== Hspb2, Heat shock protein beta-2, Rattus norvegicus ==

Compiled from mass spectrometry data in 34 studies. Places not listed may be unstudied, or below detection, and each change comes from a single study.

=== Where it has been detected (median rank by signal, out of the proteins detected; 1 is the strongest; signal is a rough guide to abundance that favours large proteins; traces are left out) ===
* left atrium: no. 310 of 5600 (1 study)
* right atrium: no. 310 of 5700 (1 study)
* cardiomyocytes: no. 290 of 3500 (4 studies, 240 to 2100)
* heart ventricle: no. 270 of 2100 (1 study)
* heart: no. 370 of 4000 (11 studies, middle half 320 to 580)
* left ventricle: no. 480 of 5400 (1 study)
* right ventricle: no. 380 of 3200 (2 studies, 320 to 440)
* plantaris muscle: no. 240 of 1100 (1 study)
* atrial cardiomyocytes: no. 480 of 4400 (1 study)
* muscle: no. 310 of 1400 (1 study)
* skeletal muscle: no. 450 of 2600 (2 studies, 420 to 470)
* heart left ventricle: no. 510 of 3300 (5 studies, 270 to 1700)
* primitive heart tube: no. 780 of 7100 (1 study)
* tibialis anterior muscle: no. 260 of 640 (1 study)
* cardiac fibroblasts: no. 1100 of 2800 (1 study)
* cerebrospinal fluid: no. 680 of 990 (1 study)

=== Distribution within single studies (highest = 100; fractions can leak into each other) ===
* heart 100, skeletal muscle 46
* skeletal muscle 100, testis 3, lung 2

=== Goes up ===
* myocardial infarction vs sham operation, 15 days after operation, in heart tissue of rats: 2-fold (n=3)
* 15 days vs day of myocardial infarction, untreated, in heart tissue of rats: 1.6-fold (n=3)
* after vs before heartbeat initiation at E10.0, in heart primordia of Wistar rat embryos at embryonic day 10.0: 4.6-fold (n=3)
* 3 days of differentiation vs undifferentiated myoblasts, in membrane-enriched fraction of rat L6 myoblast cell line differentiated into myotubes: 2.1-fold (n=3)
* 7-day myotubes vs undifferentiated myoblasts, in membrane-enriched fraction of rat L6 myoblast cell line differentiated into myotubes: 5-fold (n=3)

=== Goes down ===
* Tbx18 transduction vs GFP transduction, in neonatal rat ventricular myocytes in culture: 2.2-fold (n=5)

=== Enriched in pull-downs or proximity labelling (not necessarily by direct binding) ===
* biotinylated (+H2O2) vs non-activated (-H2O2) Cavβ2b-APEX2 pull-down, in streptavidin pull-downs from adult rat cardiomyocytes expressing Cavβ2b-V5-APEX2, treated with biotin-phenol: quantified only in with H2O2 (n=3)

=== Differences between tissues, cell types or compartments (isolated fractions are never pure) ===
* cardiac fibroblasts vs cardiomyocytes, in Rattus norvegicus: 8.2-fold lower (n=3)
* left atrium vs left ventricle, in heart tissue of rats: 1.6-fold higher (n=3)
* skeletal muscle vs liver, both fresh frozen, in Rattus norvegicus: quantified only in muscle frozen (n=4)
* leg muscle vs kidney, in Rattus norvegicus: quantified only in leg muscle (n=4)